EPS15 (Epidermal growth factor receptor pathway substrate 15) in Equus caballus

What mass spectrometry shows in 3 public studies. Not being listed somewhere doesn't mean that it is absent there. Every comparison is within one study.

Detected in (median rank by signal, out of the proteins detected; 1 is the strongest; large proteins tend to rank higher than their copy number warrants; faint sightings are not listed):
* myofibroblasts — no. 2100 of 3200 (1 study)
* right atrium — no. 2600 of 4800 (1 study)
* superficial digital flexor tendon — no. 2600 of 4600 (1 study)
* right ventricle — no. 2800 of 4600 (1 study)
* deep digital flexor tendon — no. 2600 of 3900 (1 study)
* left atrium — no. 2800 of 4500 (1 study)
* common digital extensor tendon — no. 2600 of 3800 (1 study)
* left ventricle — no. 2900 of 4500 (1 study)